## C01G10.7, Citramalyl-CoA lyase, mitochondrial in Caenorhabditis elegans

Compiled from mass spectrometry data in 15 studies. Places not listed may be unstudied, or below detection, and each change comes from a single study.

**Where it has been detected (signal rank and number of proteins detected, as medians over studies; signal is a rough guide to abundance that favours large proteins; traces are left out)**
• dauer larva — no. 1700 of 3100 (1 study)
• whole body — no. 2300 of 5300 (3 studies, 2100 to 2800)
• whole animal — no. 2300 of 5000 (3 studies, 2100 to 3000)
• young adult — no. 2500 of 4900 (1 study)
• whole organism — no. 2500 of 4500 (5 studies, 2100 to 3000)
• L4 larva — no. 3000 of 6000 (1 study)

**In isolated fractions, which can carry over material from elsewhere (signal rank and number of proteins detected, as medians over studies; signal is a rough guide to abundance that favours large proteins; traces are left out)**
• whole-animal lysate, soluble fraction — no. 1100 of 4000 (1 study)

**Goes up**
• added Sip1 vs no added chaperone — insoluble fraction of lysate from non-synchronized hsp-17 deletion Caenorhabditis elegans heated at 37 °C — 13-fold (n=4)
• cisplatin (300 ug/ml, 6 h) vs untreated, in sek-1 mutants — 1-day-old adult Caenorhabditis elegans sek-1 mutant worms — 1.4-fold (n=4)

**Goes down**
• L3 larvae (exiting dauer) vs dauer larvae — whole daf-2(e1370) mutant Caenorhabditis elegans larvae — 4.2-fold (n=3)